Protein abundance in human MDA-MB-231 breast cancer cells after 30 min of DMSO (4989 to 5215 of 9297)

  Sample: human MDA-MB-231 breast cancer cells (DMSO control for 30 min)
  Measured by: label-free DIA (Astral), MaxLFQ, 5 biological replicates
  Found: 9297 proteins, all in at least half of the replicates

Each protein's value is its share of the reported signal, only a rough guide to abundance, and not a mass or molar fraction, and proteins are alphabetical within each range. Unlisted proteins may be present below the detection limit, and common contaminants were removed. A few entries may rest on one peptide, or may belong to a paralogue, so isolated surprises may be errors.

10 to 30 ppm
  ABCB10 ATP-binding cassette sub-family B member 10, mitochondrial
  ABHD17B Alpha/beta hydrolase domain-containing protein 17B
  ACAP2 Arf-GAP with coiled-coil, ANK repeat and PH domain-containing protein 2
  AGTPBP1 Cytosolic carboxypeptidase 1
  ALDH4A1 Delta-1-pyrroline-5-carboxylate dehydrogenase, mitochondrial
  ALKBH3 Alpha-ketoglutarate-dependent dioxygenase alkB homolog 3
  ARHGEF16 Rho guanine nucleotide exchange factor 16
  ARID2 AT-rich interactive domain-containing protein 2
  ATG101 Autophagy-related protein 101
  BMI1 Polycomb complex protein BMI-1
  BORCS6 BLOC-1-related complex subunit 6
  BORCS7 BLOC-1-related complex subunit 7
  CA12 Carbonic anhydrase 12
  CACHD1 VWFA and cache domain-containing protein 1
  CACTIN Splicing factor Cactin
  CANT1 Soluble calcium-activated nucleotidase 1
  CASP2 Caspase-2
  CCDC51 Mitochondrial potassium channel
  CCNB2 G2/mitotic-specific cyclin-B2
  CCNT1 Cyclin-T1
  CD320 CD320 antigen
  CDCA5 Sororin
  CDKN2C Cyclin-dependent kinase 4 inhibitor C
  CEP78 Centrosomal protein of 78 kDa
  CHAF1B Chromatin assembly factor 1 subunit B
  CHCHD2 Coiled-coil-helix-coiled-coil-helix domain-containing protein 2
  CHST14 Carbohydrate sulfotransferase 14
  CLCC1 Chloride channel CLIC-like protein 1
  CLK3 Dual specificity protein kinase CLK3
  COA4 Cytochrome c oxidase assembly factor 4 homolog, mitochondrial
  CORO2A Coronin-2A
  COX19 Cytochrome c oxidase assembly protein COX19
  CP Ceruloplasmin
  CPA4 Carboxypeptidase A4
  CRELD1 Protein disulfide isomerase CRELD1
  CSNK1G3 Casein kinase I isoform gamma-3
  CUTC Copper homeostasis protein cutC homolog
  CYB561 Transmembrane ascorbate-dependent reductase CYB561
  CYP20A1 Cytochrome P450 20A1
  DAB2 Disabled homolog 2
  DDX55 ATP-dependent RNA helicase DDX55
  DERPC Decreased expression in renal and prostate cancer protein
  DHX32 Putative pre-mRNA-splicing factor ATP-dependent RNA helicase DHX32
  DHX37 Probable ATP-dependent RNA helicase DHX37
  DMAC2 Distal membrane-arm assembly complex protein 2
  DMAC2L ATP synthase subunit s, mitochondrial
  DPAGT1 UDP-N-acetylglucosamine--dolichyl-phosphate N-acetylglucosaminephosphotransferase
  DPYD Dihydropyrimidine dehydrogenase [NADP(+)]
  ECSIT Evolutionarily conserved signaling intermediate in Toll pathway, mitochondrial
  EEF2K Eukaryotic elongation factor 2 kinase
  EFHD1 EF-hand domain-containing protein D1
  EHD3 EH domain-containing protein 3
  ELF1 ETS-related transcription factor Elf-1
  EMC9 ER membrane protein complex subunit 9
  ENDOG Endonuclease G, mitochondrial
  ESAM Endothelial cell-selective adhesion molecule
  ESRRA Steroid hormone receptor ERR1
  ETV6 Transcription factor ETV6
  EXD2 Exonuclease 3'-5' domain-containing protein 2
  EXOC6 Exocyst complex component 6
  FADS3 Fatty acid desaturase 3
  FAM120C Constitutive coactivator of PPAR-gamma-like protein 2
  FBXO22 F-box only protein 22
  FBXO30 F-box only protein 30
  FCHSD1 F-BAR and double SH3 domains protein 1
  FHIT Bis(5'-adenosyl)-triphosphatase
  FIBP Acidic fibroblast growth factor intracellular-binding protein
  FSTL1 Follistatin-related protein 1
  FZD2 Frizzled-2
  GAK Cyclin-G-associated kinase
  GATC Glutamyl-tRNA(Gln) amidotransferase subunit C, mitochondrial
  GINS1 DNA replication complex GINS protein PSF1
  GLUL Glutamine synthetase
  GNAI1 Guanine nucleotide-binding protein G(i) subunit alpha-1
  GNB1L Guanine nucleotide-binding protein subunit beta-like protein 1
  GORASP1 Golgi reassembly-stacking protein 1
  GPR108 Protein GPR108
  GSKIP GSK3B-interacting protein
  GTF2H3 General transcription factor IIH subunit 3
  HDHD2 Haloacid dehalogenase-like hydrolase domain-containing protein 2
  HERC2 E3 ubiquitin-protein ligase HERC2
  HINT3 Adenosine 5'-monophosphoramidase HINT3
  HLTF Helicase-like transcription factor
  HMGN5 High mobility group nucleosome-binding domain-containing protein 5
  HNRNPCL1/HNRNPCL3/HNRNPCL4 Heterogeneous nuclear ribonucleoprotein C-like 1
  ICE1 Little elongation complex subunit 1
  INTS13 Integrator complex subunit 13
  INTS4 Integrator complex subunit 4
  INTS7 Integrator complex subunit 7
  INTS9 Integrator complex subunit 9
  IP6K1 Inositol hexakisphosphate kinase 1
  IQSEC1 IQ motif and SEC7 domain-containing protein 1
  IREB2 Iron-responsive element-binding protein 2
  ISOC2 Isochorismatase domain-containing protein 2
  ITFG1 T-cell immunomodulatory protein
  IVNS1ABP Influenza virus NS1A-binding protein
  KIF20B Kinesin-like protein KIF20B
  KIF3A Kinesin-like protein KIF3A
  KIRREL1 Kin of IRRE-like protein 1
  KLC3 Kinesin light chain 3
  LAMB2 Laminin subunit beta-2
  LENG1 Leukocyte receptor cluster member 1
  LHFPL2 LHFPL tetraspan subfamily member 2 protein
  LSR Lipolysis-stimulated lipoprotein receptor
  LTBR Tumor necrosis factor receptor superfamily member 3
  LYRM4 LYR motif-containing protein 4
  MADD MAP kinase-activating death domain protein
  MAN1A2 Mannosyl-oligosaccharide 1,2-alpha-mannosidase IB
  MASTL Serine/threonine-protein kinase greatwall
  MCUB Calcium uniporter regulatory subunit MCUb, mitochondrial
  MED25 Mediator of RNA polymerase II transcription subunit 25
  METTL5 rRNA N(6)-adenosine-methyltransferase METTL5
  Mgu Uroporphyrinogen-III synthase
  MIB1 E3 ubiquitin-protein ligase MIB1
  MICALL1 MICAL-like protein 1
  MIEF1 Mitochondrial ribosome and complex I assembly factor AltMIEF1
  MIPEP Mitochondrial intermediate peptidase
  MRPS21 Small ribosomal subunit protein bS21m
  MSANTD2 Myb/SANT-like DNA-binding domain-containing protein 2
  MSH3 DNA mismatch repair protein Msh3
  MT1E Metallothionein-1E
  MTERF3 Transcription termination factor 3, mitochondrial
  MTMR6 Phosphatidylinositol-3,5-bisphosphate 3-phosphatase MTMR6
  MYL1 Myosin light chain 1/3, skeletal muscle isoform
  MYLK Myosin light chain kinase, smooth muscle
  MYO10 Unconventional myosin-X
  MYO5B Unconventional myosin-Vb
  NCKIPSD NCK-interacting protein with SH3 domain
  NFKBIB NF-kappa-B inhibitor beta
  NLRP2 NACHT, LRR and PYD domains-containing protein 2
  NME6 Nucleoside diphosphate kinase 6
  ORC3 Origin recognition complex subunit 3
  OTUD7B OTU domain-containing protein 7B
  P3H2 Prolyl 3-hydroxylase 2
  PAGE5 P antigen family member 5
  PANK2 Pantothenate kinase 2, mitochondrial
  PAPOLG Poly(A) polymerase gamma
  PARD3B Partitioning defective 3 homolog B
  PDCL Phosducin-like protein
  PEX11B Peroxisomal membrane protein 11B
  PGS1 CDP-diacylglycerol--glycerol-3-phosphate 3-phosphatidyltransferase, mitochondrial
  PHLDB1 Pleckstrin homology-like domain family B member 1
  PIGBOS1 Protein PIGBOS1
  PIGU GPI-anchor transamidase component PIGU
  PIK3CA Phosphatidylinositol 4,5-bisphosphate 3-kinase catalytic subunit alpha isoform
  PIP4P2 Type 2 phosphatidylinositol 4,5-bisphosphate 4-phosphatase
  POLB DNA polymerase beta
  POLR1H DNA-directed RNA polymerase I subunit RPA12
  POMK Protein O-mannose kinase
  PRKAG1 5'-AMP-activated protein kinase subunit gamma-1
  PTCD1 Pentatricopeptide repeat-containing protein 1, mitochondrial
  PTGFRN Prostaglandin F2 receptor negative regulator
  PYROXD2 Pyridine nucleotide-disulfide oxidoreductase domain-containing protein 2
  RAD51AP1 RAD51-associated protein 1
  RANBP9 Ran-binding protein 9
  RAP1GAP2 Rap1 GTPase-activating protein 2
  RAPGEF1 Rap guanine nucleotide exchange factor 1
  RBM47 RNA-binding protein 47
  RBSN Rabenosyn-5
  RHOF Rho-related GTP-binding protein RhoF
  RMI2 RecQ-mediated genome instability protein 2
  RNF123 E3 ubiquitin-protein ligase RNF123
  RPP21 Ribonuclease P protein subunit p21
  RRP36 Ribosomal RNA processing protein 36 homolog
  RSL24D1 Probable ribosome biogenesis protein RLP24
  SACS Sacsin
  SAMD4B Protein Smaug homolog 2
  SCFD2 Sec1 family domain-containing protein 2
  SCO2 Protein SCO2 homolog, mitochondrial
  SEC14L1 SEC14-like protein 1
  SECISBP2 Selenocysteine insertion sequence-binding protein 2
  SHKBP1 SH3KBP1-binding protein 1
  SLC25A12 Electrogenic aspartate/glutamate antiporter SLC25A12, mitochondrial
  SLC25A15 Mitochondrial ornithine transporter 1
  SLC35A3 UDP-N-acetylglucosamine transporter
  SLC39A3 Zinc transporter ZIP3
  SLFN5 Schlafen family member 5
  SMIM13 Small integral membrane protein 13
  SP1 Transcription factor Sp1
  SPDL1 Protein Spindly
  SPRYD7 SPRY domain-containing protein 7
  STEEP1 STING ER exit protein
  STOM Stomatin
  STX16 Syntaxin-16
  SUDS3 Sin3 histone deacetylase corepressor complex component SDS3
  SYNE3 Nesprin-3
  TBC1D22A TBC1 domain family member 22A
  TBC1D22B TBC1 domain family member 22B
  TBC1D24 TBC1 domain family member 24
  TBC1D25 TBC1 domain family member 25
  TBXAS1 Thromboxane-A synthase
  TEP1 Telomerase protein component 1
  TFDP1 Transcription factor Dp-1
  TGFBRAP1 Transforming growth factor-beta receptor-associated protein 1
  THADA tRNA (32-2'-O)-methyltransferase regulator THADA
  TM7SF2 Delta(14)-sterol reductase TM7SF2
  TMEM209 Transmembrane protein 209
  TMEM65 Transmembrane protein 65
  TONSL Tonsoku-like protein
  TOP3A DNA topoisomerase 3-alpha
  TPD52L1 Tumor protein D53
  TPRN Taperin
  TRAF3IP1 TRAF3-interacting protein 1
  TRAPPC11 Trafficking protein particle complex subunit 11
  TRIM2 Tripartite motif-containing protein 2
  TRMT2A tRNA (uracil-5-)-methyltransferase homolog A
  TRPT1 tRNA 2'-phosphotransferase 1
  TSEN34 tRNA-splicing endonuclease subunit Sen34
  TSPAN9 Tetraspanin-9
  TTL Tubulin--tyrosine ligase
  TXNRD3 Thioredoxin reductase 3
  UBL7 Ubiquitin-like protein 7
  UQCC3 Ubiquinol-cytochrome-c reductase complex assembly factor 3
  UQCC6 Ubiquinol-cytochrome c reductase complex assembly factor 6
  USP16 Ubiquitin carboxyl-terminal hydrolase 16
  VPS41 Vacuolar protein sorting-associated protein 41 homolog
  VTI1B Vesicle transport through interaction with t-SNAREs homolog 1B
  WASH6P WAS protein family homolog 6
  WDR47 WD repeat-containing protein 47
  WDR62 WD repeat-containing protein 62
  WIZ Protein Wiz
  YRDC Threonylcarbamoyl-AMP synthase
  ZFYVE1 Zinc finger FYVE domain-containing protein 1
  ZFYVE16 Zinc finger FYVE domain-containing protein 16
  ZGPAT Zinc finger CCCH-type with G patch domain-containing protein
  ZMIZ1 Zinc finger MIZ domain-containing protein 1
  ZNF148 Zinc finger protein 148